# PE P-16:0_16:0

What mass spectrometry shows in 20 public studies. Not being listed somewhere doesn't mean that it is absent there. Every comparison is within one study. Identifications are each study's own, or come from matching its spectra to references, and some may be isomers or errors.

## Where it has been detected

* liver (Mus musculus)  3 studies
* brain (Mus musculus)  2 studies
* bone marrow-derived macrophages (Mus musculus)  2 studies
* right ventricle (Ovis aries)  2 studies
* whole body (Haemonchus contortus)  1 study
* HEK293 cells (Homo sapiens)  1 study
* subcutaneous adipose tissue (Homo sapiens)  1 study
* visceral adipose tissue (Homo sapiens)  1 study
* aortic valve (Homo sapiens)  1 study
* U2OS cells (Homo sapiens)  1 study
* MCF-7 cells (Homo sapiens)  1 study
* T-47D cells (Homo sapiens)  1 study
* A549 cells (Homo sapiens)  1 study
* skeletal muscle (Mus musculus)  1 study
* testis (Mus musculus)  1 study
* ear skin (Mus musculus)  1 study
* embryonic fibroblasts (Mus musculus)  1 study
* lung (Mus musculus)  1 study
* liver tumor (Mus musculus)  1 study
* mPDAC1 cells (Mus musculus)  1 study
* pancreatic cancer cells (Mus musculus)  1 study
* spleen (Myotis lucifugus)  1 study
* spleen (Myotis lucifugus with Pseudogymnoascus destructans)  1 study
* white adipose tissue (Myotis lucifugus)  1 study

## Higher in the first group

* TLR2 ligand (48 h) vs untreated [bone marrow-derived macrophages from male C57BL/6J mice]: 2-fold (n=4)
* TLR7 ligand (48 h) vs untreated [bone marrow-derived macrophages from male C57BL/6J mice]: 2.1-fold (n=4)
* TLR9 ligand (48 h) vs untreated [bone marrow-derived macrophages from male C57BL/6J mice]: 3.3-fold (n=4)
* TLR2 ligand (24 h) vs untreated [bone marrow-derived macrophages differentiated in culture from C57BL/6J mice]: 1.6-fold (n=4)
* TLR7 ligand (24 h) vs untreated [bone marrow-derived macrophages differentiated in culture from C57BL/6J mice]: 2-fold (n=4)
* TLR9 ligand (24 h) vs untreated [bone marrow-derived macrophages differentiated in culture from C57BL/6J mice]: 1.8-fold (n=4)
* TLR2 ligand (48 h) vs untreated [bone marrow-derived macrophages differentiated in culture from C57BL/6J mice]: 2.3-fold (n=4); this study has 2 more such comparisons
* TLR7 ligand (48 h) vs untreated [bone marrow-derived macrophages from C57BL/6J mice]: 1.6-fold (n=4)
* TLR9 ligand (48 h) vs untreated [bone marrow-derived macrophages from C57BL/6J mice]: 1.5-fold (n=4)
* giredestrant plus palbociclib (7 days) vs DMSO [human MCF-7 breast cancer cells]: 1.5-fold (n=4)
* lipid-depleted vs lipid-replete serum, in RPMI [KrasG12D; Trp53-null mouse pancreatic ductal adenocarcinoma cells (mPDAC1) cultured in RPMI-1640]: 3.3-fold (n=3)
* lipid-depleted vs lipid-replete serum, in TIFM [KrasG12D; Trp53-null mouse pancreatic ductal adenocarcinoma cells (mPDAC1) cultured in TIFM]: 2.9-fold (n=3)
* arginine supplementation (1.149 mM) vs none, in TIFM with lipid-replete serum [KrasG12D; Trp53-null mouse pancreatic ductal adenocarcinoma cells (mPDAC1) cultured in TIFM supplemented with 1.149 mM arginine vs KrasG12D; Trp53-null mouse pancreatic ductal adenocarcinoma cells (mPDAC1) cultured in TIFM]: 3.9-fold (n=3)

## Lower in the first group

* TLR3 ligand (48 h) vs untreated [bone marrow-derived macrophages from male C57BL/6J mice]: 3.6-fold (n=4)
* TLR4 ligand (48 h) vs untreated [bone marrow-derived macrophages from male C57BL/6J mice]: 2.8-fold (n=4)
* TLR3 ligand (48 h) vs no ligand, both preloaded with acetylated LDL [bone marrow-derived macrophages from male C57BL/6J mice]: 3.6-fold (n=4)
* TLR4 ligand (48 h) vs no ligand, both preloaded with acetylated LDL [bone marrow-derived macrophages from male C57BL/6J mice]: 4.7-fold (n=4)
* TLR3 ligand (24 h) vs untreated [bone marrow-derived macrophages differentiated in culture from C57BL/6J mice]: 1.8-fold (n=4)
* TLR4 ligand (24 h) vs untreated [bone marrow-derived macrophages differentiated in culture from C57BL/6J mice]: 1.8-fold (n=4)
* TLR3 ligand (48 h) vs untreated [bone marrow-derived macrophages differentiated in culture from C57BL/6J mice]: 3-fold (n=4)
* TLR3 ligand (48 h) vs untreated, wild type [bone marrow-derived macrophages from C57BL/6J mice]: 3.9-fold (n=3)
* TLR4 ligand (48 h) vs untreated, wild type [bone marrow-derived macrophages from C57BL/6J mice]: 1.6-fold (n=4)
* TLR3 ligand (48 h) vs untreated [bone marrow-derived macrophages from C57BL/6J mice]: 4.1-fold (n=4)
* interferon-beta vs untreated [bone marrow-derived macrophages from C57BL/6J mice, wild-type]: 2.2-fold (n=4)
* interferon-gamma vs untreated [bone marrow-derived macrophages from C57BL/6J mice, wild-type]: 1.8-fold (n=4)
* TLR3 ligand vs untreated [bone marrow-derived macrophages from C57BL/6J mice, wild-type]: 5.4-fold (n=4)
* TLR4 ligand plus interferon-gamma vs untreated [bone marrow-derived macrophages from C57BL/6J mice, wild-type]: 2-fold (n=4)
* TLR4 ligand plus interferon-gamma vs untreated, in IFNAR knockout cells [bone marrow-derived macrophages from C57BL/6J mice, IFNAR knockout]: 1.9-fold (n=4)
* dimerizer (24 h) vs untreated [human U2OS osteosarcoma cells expressing Dmr-PERK]: 2.6-fold (n=3)